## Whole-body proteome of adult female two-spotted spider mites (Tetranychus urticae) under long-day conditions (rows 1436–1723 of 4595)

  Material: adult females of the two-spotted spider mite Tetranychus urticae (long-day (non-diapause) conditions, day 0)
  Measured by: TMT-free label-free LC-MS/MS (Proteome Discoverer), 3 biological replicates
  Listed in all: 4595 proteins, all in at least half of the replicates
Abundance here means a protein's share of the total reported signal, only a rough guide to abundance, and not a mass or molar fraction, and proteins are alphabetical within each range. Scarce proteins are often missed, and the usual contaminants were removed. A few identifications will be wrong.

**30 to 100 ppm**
  tetur01g00360, length:193 (n/a) (troponin i)
  tetur01g01800, length:200 (n/a) (PREDICTED: similar to miple CG1221-PA, isoform A isoform 1)
  tetur01g01960, length:353 (n/a) (glutamine synthetase)
  tetur01g02170, length:440 (n/a) (mannose-1-phosphate guanyltransferase alpha)
  tetur01g02480, length:217 (TuGSTd03) (Glutathione S-transferase, class delta)
  tetur01g04110, length:524 (n/a) (unnamed protein product)
  tetur01g04570, length:859 (n/a) (unnamed protein product)
  tetur01g04930, length:315 (n/a) (39S ribosomal protein L19, mitochondrial precursor)
  tetur01g05660, length:107 (GRSP10) (Glycine-rich secreted protein) (GYGSP2) (Secreted protein with GYG repeats) (n/a) (Hypothetical protein)
  tetur01g05940, length:767 (TuABCH-02) (ABC-transporter, class H) (pABC-02) (ABC-transporter, putative)
  tetur01g06100, length:177 (n/a) (ARMET-like protein precursor)
  tetur01g06950, length:472 (SNF4) (SNF4/AMP-activated protein kinase gamma subunit) (n/a) (5'-AMP-activated protein kinase subunit gamma-1)
  tetur01g09350, length:383 (n/a) (beta-centractin)
  tetur01g10640, length:720 (n/a) (CG4797)
  tetur01g11060, length:581 (n/a) (unnamed protein product)
  tetur01g11350, length:1033 (n/a) (N-acetyltransferase 10)
  tetur01g12850, length:114 (n/a) (U6 snRNA-associated Sm-like protein LSm3)
  tetur01g13070, length:818 (n/a) (unnamed protein product)
  tetur01g14290, length:413 (n/a) (COP9 signalosome complex subunit 3)
  tetur01g14560, length:618 (CLPTM1-like-2) (A transmembrane protein.)
  tetur01g16381, length:209 (n/a) (hypothetical protein)
  tetur02g00160, length:454 (n/a) (nuclear autoantigenic sperm protein)
  tetur02g00700, length:1504 (n/a) (PREDICTED: similar to mediator complex subunit rgr-1)
  tetur02g01770, length:70 (n/a) (p8 nuclear protein)
  tetur02g01850, length:178 (n/a) (adenylyltransferase and sulfurtransferase MOCS3)
  tetur02g02490, length:357 (n/a) (aldose 1-epimerase)
  tetur02g03270, length:278 (n/a) (Hypothetical protein)
  tetur02g05880, length:456 (n/a) (High mobility group protein B3, transcription factor protein) (n/a) (High mobility group protein B3)
  tetur02g06230, length:259 (n/a) (target of myb1-like 2)
  tetur02g07230, length:528 (n/a) (unnamed protein product)
  tetur02g07830, length:538 (CPAP 16) (cuticular protein analogous to peritrophins 1-A)
  tetur02g08550, length:222 (n/a) (Proteasome subunit beta type-4 precursor)
  tetur02g08610, length:1148 (n/a) (lethal)
  tetur02g08890, length:204 (n/a) (hypothetical protein F42G8.10)
  tetur02g09320, length:154 (n/a) (RecName: Full)
  tetur02g09830, length:194 (n/a) (Glycosyltransferase, MGT)
  tetur02g10370, length:206 (n/a) (Hypothetical protein)
  tetur02g10510, length:456 (n/a) (serine carboxypeptidase, putative) (n/a) (serine carboxypeptidase, putative)
  tetur02g10600, length:351 (n/a) (galactose-1-phosphate uridylyltransferase)
  tetur02g10640, length:586 (TuCCE-19) (Carboxyl/cholinesterase)
  tetur02g10750, length:337 (n/a) (unnamed protein product)
  tetur02g11200, length:261 (n/a) (RNA-binding protein 4)
  tetur02g11760, length:614 (n/a) (replication protein A 70 kDa DNA-binding subunit)
  tetur02g12310, length:320 (n/a) (hydroxymethylglutaryl-CoA lyase)
  tetur02g13310, length:333 (n/a) (erlin-1)
  tetur02g13750, length:289 (sgg) (shaggy) (n/a) (Hypothetical protein)
  tetur03g01920, length:1146 (RPC2) (DNA-directed RNA polymerase III subunit RPC2) (n/a) (PREDICTED: similar to Polymerase)
  tetur03g02920, length:224 (n/a) (hypothetical protein)
  tetur03g02930, length:312 (n/a) (5'-nucleotidase)
  tetur03g03200, length:1533 (n/a) (unnamed protein product)
  tetur03g03270, length:364 (n/a) (methylthioribose-1-phosphate isomerase)
  tetur03g03280, length:379 (n/a) (spermine synthase)
  tetur03g03320, length:957 (n/a) (nck-associated protein 1)
  tetur03g03480, length:101 (n/a) (26S proteasome non-ATPase regulatory subunit 9)
  tetur03g04470, length:263 (n/a) (Hypothetical protein)
  tetur03g05300, length:739 (pABC-07) (ABC-transporter, putative)
  tetur03g05400, length:597 (n/a) (kinesin light chain 1)
  tetur03g06090, length:144 (n/a) (Ppig protein)
  tetur03g06530, length:299 (n/a) (Nucleolar transcription factor 1) (n/a) (unnamed protein product)
  tetur03g06920, length:476 (n/a) (ufm1-specific protease 2)
  tetur03g08320, length:202 (n/a) (Ubiquitin-conjugating enzyme E2 G1)
  tetur03g09370, length:409 (n/a) (interferon-related developmental regulator 1)
  tetur03g09760, length:107 (n/a) (Hypothetical protein)
  tetur04g00940, length:720 (RST) (ROUGHEST cell adhesion molecule homologue) (RST) (ROUGHEST cell adhesion molecule homologue) (n/a) (Hypothetical protein)
  tetur04g01190, length:913 (AGO-1H) (ortholog of Argonaute-1 (Drosophila melanogaster))
  tetur04g01400, length:334 (n/a) (Sept2 protein)
  tetur04g02370, length:2570 (n/a) (fatty acid synthase)
  tetur04g03780, length:70 (n/a) (PREDICTED: filamin B, beta)
  tetur04g07320, length:272 (n/a) (PREDICTED: similar to MGC80334 protein)
  tetur04g08530, length:402 (n/a) (PREDICTED: hypothetical protein)
  tetur05g00070, length:435 (n/a) (Glycosyltransferase, MGT)
  tetur05g02600, length:378 (n/a) (unnamed protein product)
  tetur05g02620, length:507 (n/a) (serine/threonine-protein phosphatase 4 regulatory subunit 2)
  tetur05g02640, length:430 (n/a) (flotillin-1)
  tetur05g02890, length:67 (n/a) (Hypothetical protein)
  tetur05g03910, length:100 (n/a) (ATP synthase subunit g, mitochondrial)
  tetur05g04610, length:124 (CPAP 11) (cuticular protein analogous to peritrophins 1-A)
  tetur05g05020, length:438 (n/a) (Glycosyltransferase, MGT)
  tetur05g05740, length:899 (n/a) (PREDICTED: meningioma expressed antigen 5)
  tetur05g05850, length:429 (n/a) (phenylalanyl-tRNA synthetase alpha subunit)
  tetur05g06670, length:715 (n/a) (carnitine O-palmitoyltransferase 1, liver isoform)
  tetur05g06760, length:377 (n/a) (cleavage stimulation factor subunit 2)
  tetur05g06850, length:316 (n/a) (THUMP domain-containing protein 1)
  tetur05g06860, length:397 (n/a) (unnamed protein product)
  tetur05g07190, length:281 (n/a) (partner of Y14 and mago)
  tetur05g07350, length:394 (Nle) (Notchless)
  tetur05g08460, length:468 (n/a) (far upstream)
  tetur05g08510, length:108 (n/a) (Hypothetical protein)
  tetur05g09000, length:475 (n/a) (nitrilase homolog 1)
  tetur06g00300, length:5236 (RyR) (Ryanodine receptor)
  tetur06g00360, length:1517 (TuABCC-18) (ABC-transporter, class C)
  tetur06g01680, length:190 (CPR 24) (cuticle protein)
  tetur06g01790, length:222 (n/a) (survival motor neuron protein)
  tetur06g02700, length:968 (n/a) (PREDICTED: similar to acid alpha glucosidase)
  tetur06g02880, length:440 (n/a) (homogentisate 1,2-dioxygenase)
  tetur06g03060, length:301 (n/a) (p21-activated protein kinase-interacting protein 1-like)
  tetur06g03170, length:890 (n/a) (conserved hypothetical protein)
  tetur06g04520, length:524 (CYP392A16) (Cytochrome P450 - CYP392A16)
  tetur06g04700, length:2317 (n/a) (PREDICTED: similar to ubiquitin specific peptidase 9, X-linked, isoform 2)
  tetur06g04850, length:472 (n/a) (solute carrier family 2, facilitated glucose transporter member 4)
  tetur06g04880, length:258 (n/a) (short-chain dehydrogenase/reductase SDR)
  tetur06g05100, length:240 (n/a) (3-oxoacyl-acyl-carrier-protein reductase)
  tetur06g05110, length:258 (n/a) (3-oxoacyl-acyl-carrier-protein reductase)
  tetur06g06610, length:127 (TuCPI21) (Cystatin) (n/a) (hypothetical protein)
  tetur07g01510, length:1065 (n/a) (DNA polymerase delta catalytic subunit)
  tetur07g02560, length:217 (TuGSTz01) (Glutathione S-transferase, class zeta)
  tetur07g03790, length:86 (BolA-2) (BolA-2 protein) (n/a) (conserved hypothetical protein)
  tetur07g05210, length:381 (n/a) (traB domain-containing protein)
  tetur07g05670, length:541 (n/a) (histone-arginine methyltransferase CARM1)
  tetur07g06310, length:467 (rept) (reptin) (n/a) (ruvB-like 2)
  tetur07g06630, length:1211 (n/a) (PREDICTED: similar to DNA-directed RNA polymerase II 140 kDa polypeptide)
  tetur07g07280, length:368 (n/a) (CG1749-PA)
  tetur08g00520, length:328 (RDH1) (Putative Retinol Dehydrogenase) (n/a) (oxidoreductase, short chain dehydrogenase/reductase family protein)
  tetur08g00550, length:327 (RDH2) (Putative Retinol Dehydrogenase) (n/a) (dehydrogenase, putative)
  tetur08g02050, length:475 (n/a) (aldehyde dehydrogenase)
  tetur08g02180, length:327 (n/a) (unnamed protein product)
  tetur08g02820, length:301 (PK) (pyridoxal kinase)
  tetur08g03490, length:2617 (n/a) (PREDICTED: similar to Neural-cadherin precursor)
  tetur08g03840, length:427 (n/a) (galactokinase 2)
  tetur08g04220, length:568 (n/a) (solute carrier family 27)
  tetur08g05030, length:333 (TuPap-13) (Cathepsin B)
  tetur08g05120, length:798 (n/a) (oligosaccharyl transferase)
  tetur08g05130, length:415 (n/a) (protein BAT5)
  tetur08g05650, length:364 (n/a) (hypothetical protein)
  tetur08g06080, length:336 (CkIalpha) (casein kinase I alpha) (n/a) (casein kinase I alpha)
  tetur08g07020, length:346 (n/a) (restin)
  tetur08g07050, length:1157 (n/a) (PREDICTED: hypothetical protein)
  tetur08g07370, length:1240 (n/a) (hypothetical protein BRAFLDRAFT_120702)
  tetur08g07400, length:319 (n/a) (C-1-tetrahydrofolate synthase, cytoplasmic)
  tetur08g08040, length:181 (n/a) (lethal)
  tetur09g00300, length:585 (n/a) (hypothetical protein CIMG_01590)
  tetur09g01530, length:106 (Cyt-b5) (Cytochrome b5)
  tetur09g01770, length:430 (SECP43) (tRNA selenocysteine 1-associated protein 1)
  tetur09g02150, length:925 (n/a) (PREDICTED: WD repeat domain 36)
  tetur09g02730, length:289 (n/a) (Ras suppressor protein 1)
  tetur09g04080, length:159 (n/a) (N-alpha-acetyltransferase 50, NatE catalytic subunit)
  tetur09g04270, length:71 (n/a) (copper chaperone)
  tetur09g04320, length:626 (n/a) (nucleolar GTP-binding protein 2)
  tetur09g05120, length:409 (n/a) (WD repeat and FYVE domain-containing protein 2)
  tetur09g05550, length:190 (n/a) (mitochondrial ribosomal protein L12)
  tetur09g05670, length:361 (n/a) (protein phosphatase 1 regulatory subunit 7)
  tetur09g06130, length:380 (n/a) (Uncharacterized epimerase/dehydratase MW0508)
  tetur09g06570, length:196 (FlncS) (Filamin C, short isoform) (n/a) (PREDICTED: similar to Filamin C)
  tetur09g06670, length:841 (n/a) (protein midA homolog, mitochondrial precursor)
  tetur10g00490, length:367 (n/a) (2-oxoisovalerate dehydrogenase subunit beta, mitochondrial precursor)
  tetur10g02690, length:736 (cul-4) (cullin-4) (n/a) (unnamed protein product)
  tetur10g02790, length:286 (n/a) (S-formylglutathione hydrolase)
  tetur10g03510, length:282 (n/a) (MACRO domain-containing protein 1)
  tetur10g04220, length:313 (n/a) (Hypothetical protein)
  tetur10g04290, length:476 (n/a) (UDP-glucose 6-dehydrogenase)
  tetur10g04340, length:301 (CYB5Rb) (NADH cytochrome b5 reductase gene b)
  tetur10g05010, length:121 (n/a) (RecName: Full)
  tetur10g05260, length:450 (n/a) (hypothetical protein RHECIAT_CH0002438)
  tetur11g00110, length:271 (n/a) (small ribonucleoprotein particle protein B)
  tetur11g02520, length:379 (n/a) (viral A-type inclusion protein)
  tetur11g02570, length:270 (n/a) (basigin)
  tetur11g04330, length:561 (n/a) (ADP-ribosylation factor GTPase-activating protein 3)
  tetur11g05040, length:1689 (TuABCA-04) (ABC-transporter, class A)
  tetur11g05770, length:499 (TuCCE-61) (Carboxyl/cholinesterase) (CCEinc-07) (Carboxyl/cholinesterase, incomplete) (n/a) (hypothetical protein)
  tetur11g05950, length:412 (n/a) (tryptophanyl-tRNA synthetase)
  tetur11g06390, length:319 (n/a) (hypothetical protein)
  tetur12g00570, length:312 (n/a) (C-signal)
  tetur12g00590, length:264 (n/a) (C-factor)
  tetur12g01790, length:630 (n/a) (unnamed protein product)
  tetur12g01840, length:363 (TuPap-51) (Cathepsin L) (n/a) (proteinase inhibitor, cathepsin propeptide) (n/a) (Hypothetical protein)
  tetur12g02110, length:216 (n/a) (conserved unknown protein)
  tetur12g02310, length:906 (n/a) (unnamed protein product)
  tetur12g02460, length:672 (n/a) (Hypothetical protein)
  tetur12g04130, length:378 (n/a) (glutamate-rich WD repeat-containing protein 1)
  tetur12g04310, length:770 (n/a) (unnamed protein product)
  tetur12g04320, length:468 (n/a) (unnamed protein product)
  tetur13g00430, length:312 (Loquacious-1) (Loquacious-1, homolog of Loquacious (Drosophila melanogaster))
  tetur13g01380, length:156 (n/a) (Mitochondrial import receptor subunit TOM20 homolog)
  tetur13g01840, length:423 (n/a) (AP-1 complex subunit mu-1)
  tetur13g01860, length:249 (n/a) (conserved hypothetical protein)
  tetur13g01950, length:143 (n/a) (coiled-coil domain-containing protein 58)
  tetur13g03800, length:265 (n/a) (FAD-dependent pyridine nucleotide-disulphide oxidoreductase)
  tetur148g00040, length:187 (n/a) (Hypothetical protein)
  tetur14g01360, length:194 (n/a) (ferritin)
  tetur14g01590, length:213 (n/a) (ras-related protein Rab-2A)
  tetur14g01920, length:160 (n/a) (Hypothetical protein)
  tetur14g02320, length:1310 (TuABCC-32) (ABC-transporter, class C)
  tetur15g00280, length:282 (n/a) (L-galactose dehydrogenase)
  tetur15g00300
  tetur15g00600, length:346 (n/a) (methionine aminopeptidase 2)
  tetur15g01630, length:185 (n/a) (Density-regulated protein)
  tetur15g02130, length:825 (n/a) (AP-3 complex subunit delta-1)
  tetur15g02330, length:102 (n/a) (mitochondrial import inner membrane translocase subunit tim10)
  tetur15g02350, length:310 (n/a) (Ubiquitin fusion degradation protein 1 homolog)
  tetur15g02790, length:577 (n/a) (PREDICTED: similar to Chromosome 2 open reading frame 13)
  tetur16g01270, length:149 (n/a) (Hypothetical protein)
  tetur16g01280, length:502 (n/a) (unnamed protein product)
  tetur16g01300, length:185 (n/a) (chitinase)
  tetur16g01360, length:666 (phl) (pole hole, protein binding) (phl) (protein binding)
  tetur16g01780, length:331 (n/a) (Longitudinals lacking protein-like)
  tetur16g01790, length:182 (n/a) (peptidase E)
  tetur16g02330, length:357 (n/a) (conserved hypothetical protein)
  tetur16g02930, length:890 (NUP107) (Nuclear pore complex protein Nup107)
  tetur16g03450, length:184 (ApoD10) (Apolipoprotein D precursor) (n/a) (apolipoprotein D precursor)
  tetur17g00680, length:1819 (n/a) (PREDICTED: dopey family member 1)
  tetur17g01500, length:386 (n/a) (unnamed protein product)
  tetur17g03170, length:361 (n/a) (cytoplasmic polyadenylation element-binding protein 4)
  tetur18g00590, length:190 (n/a) (Actin-related protein 2/3 complex subunit 4)
  tetur18g00620, length:372 (n/a) (nucleoporin 54kDa)
  tetur18g02660, length:260 (n/a) (phosphomannomutase)
  tetur18g03050, length:187 (n/a) (Hypothetical protein)
  tetur19g00010, length:149 (n/a) (unnamed protein product)
  tetur19g02200, length:2108 (n/a) (phosphatidylinositol 4-kinase alpha)
  tetur19g02550, length:403 (n/a) (unnamed protein product)
  tetur19g02770, length:69 (n/a) (Hypothetical protein)
  tetur19g02930, length:515 (n/a) (glutamate decarboxylase 1)
  tetur19g02950, length:427 (n/a) (PREDICTED: similar to GA19676-PA)
  tetur19g03080, length:156 (n/a) (prefoldin subunit 5)
  tetur208g00010, length:201 (n/a) (NADH dehydrogenase)
  tetur20g00340, length:490 (n/a) (conserved hypothetical protein)
  tetur20g00660, length:377 (n/a) (mitochondrial ribosomal protein L1)
  tetur20g00770, length:2760 (n/a) (PREDICTED: similar to ankyrin repeat domain protein 17)
  tetur20g01010, length:181 (n/a) (PREDICTED: similar to ankyrin 2,3/unc44)
  tetur20g02680, length:1636 (n/a) (unnamed protein product)
  tetur20g03050, length:248 (n/a) (Vacuolar proton pump subunit D)
  tetur20g03437, length:976 (SPT5) (Transcription elongation factor SPT5) (SPT5) (Transcription elongation factor SPT5) (n/a) (hypothetical protein)
  tetur21g00060, length:187 (n/a) (lethal)
  tetur21g00550, length:305 (n/a) (Hypothetical protein)
  tetur21g00640, length:663 (n/a) (5'-3' exoribonuclease 2)
  tetur21g01420, length:321 (n/a) (Hypothetical protein)
  tetur21g01860, length:302 (n/a) (PREDICTED: similar to poly)
  tetur21g02310, length:447 (TWS) (TWINS, Protein phosphatase PP2A 55 kDa regulatory subunit B)
  tetur21g03030, length:972 (n/a) (Hypothetical protein)
  tetur22g00830, length:234 (n/a) (unnamed protein product)
  tetur22g01180, length:251 (n/a) (RecName: Full)
  tetur22g02260, length:149 (n/a) (GGDEF family protein)
  tetur22g02360, length:537 (n/a) (glutamate decarboxylase 1)
  tetur23g00630, length:2773 (n/a) (conserved hypothetical protein)
  tetur23g01480, length:125 (n/a) (PREDICTED: hypothetical protein)
  tetur23g01940, length:490 (DDX47) (ATP-dependent RNA helicase DDX47)
  tetur24g00120, length:115 (AstC) (Neuropeptide precursor.)
  tetur24g00140, length:251 (n/a) (unnamed protein product)
  tetur24g00330, length:620 (n/a) (unnamed protein product)
  tetur24g00380, length:867 (AP1G1) (AP-1 complex subunit gamma-1) (n/a) (unnamed protein product)
  tetur24g00480, length:538 (n/a) (unnamed protein product)
  tetur24g01560, length:294 (n/a) (PREDICTED: hypothetical protein, partial)
  tetur24g02460, length:97 (n/a) (U6 snRNA-associated Sm-like protein LSm8)
  tetur25g00500, length:422 (n/a) (WD repeat domain 18)
  tetur25g01680, length:313 (n/a) (actin-related protein 2/3 complex subunit 2)
  tetur26g00090, length:1692 (n/a) (PREDICTED: ubiquitin protein ligase E3 component n-recognin 2)
  tetur26g00350, length:686 (n/a) (translation initiation factor eIF-2B subunit epsilon)
  tetur26g00960, length:1042 (n/a) (unnamed protein product)
  tetur27g01310, length:1849 (Vitellogenin rec) (Vitellogenin receptor)
  tetur27g01660, length:292 (n/a) (nicotinate-nucleotide pyrophosphorylase)
  tetur28g00120, length:375 (MevPPD) (Diphosphomevalonate decarboxylase)
  tetur28g00750, length:230 (n/a) (Golgi SNAP receptor complex member 1)
  tetur28g00930, length:270 (n/a) (unc-45 homolog B)
  tetur28g01240, length:1527 (n/a) (CG17766)
  tetur28g01310, length:2012 (n/a) (unnamed protein product)
  tetur29g00060, length:887 (n/a) (unnamed protein product)
  tetur29g00140, length:126 (n/a) (small nuclear ribonucleoprotein Sm D3)
  tetur29g00150, length:611 (n/a) (glycerol kinase)
  tetur29g00770, length:270 (n/a) (methylthioadenosine phosphorylase)
  tetur29g01280, length:522 (SacC1) (Levanase, Beta-D-fructofuranosidase, secreted) (n/a) (levanase)
  tetur29g01590, length:216 (Uev1A) (ubiquitin-protein ligase activity)
  tetur30g01030, length:483 (n/a) (ATP-dependent metalloprotease FtsH)
  tetur30g01440, length:300 (SP24) (Serine protease)
  tetur30g02210, length:1282 (n/a) (synaptojanin-1)
  tetur31g00110, length:451 (n/a) (solute carrier family 1)
  tetur31g00340, length:116 (n/a) (NADH dehydrogenase)
  tetur31g01130, length:568 (n/a) (sphingosine-1-phosphate lyase)
  tetur31g01700, length:336 (n/a) (peroxisomal acyl-coenzyme A oxidase 3)
  tetur32g00170, length:183 (n/a) (Signal peptidase complex catalytic subunit SEC11A)
  tetur32g00570, length:501 (n/a) (CAAX prenyl protease 1 homolog)
  tetur32g00870, length:197 (n/a) (Pre-rRNA-processing protein TSR2 homolog)
  tetur32g00940, length:175 (n/a) (conserved hypothetical protein)
  tetur32g01110, length:514 (n/a) (carboxypeptidase E)
  tetur32g01210, length:144 (Thor) (eukaryotic initiation factor 4E binding)
  tetur32g01240, length:452 (n/a) (Glycosyltransferase, MGT)
  tetur32g01880, length:101 (n/a) (Hypothetical protein)
  tetur33g00810, length:387 (n/a) (alcohol dehydrogenase)
  tetur34g01050, length:516 (n/a) (ATP-dependent RNA helicase DDX18)
  tetur34g01100, length:100 (n/a) (unnamed protein product)
  tetur36g00340, length:429 (n/a) (Glycosyltransferase, MGT)
  tetur36g01010, length:517 (n/a) (unnamed protein product)
  tetur36g01060, length:434 (n/a) (glycosyltransferase, MGT family)
  tetur37g00150, length:376 (n/a) (Sept2 protein)
  tetur37g00790, length:236 (n/a) (unnamed protein product)
  tetur39g00270, length:759 (n/a) (unnamed protein product)
  tetur41g00230, length:311 (n/a) (tetratricopeptide repeat protein 35)
  tetur43g00010, length:1750 (Vg5) (Vitellogenin 5)
  tetur43g00210, length:380 (lic) (licorne, MAP kinase activity) (lic) (MAP kinase activity)
  tetur559g00010, length:249 (n/a) (unnamed protein product)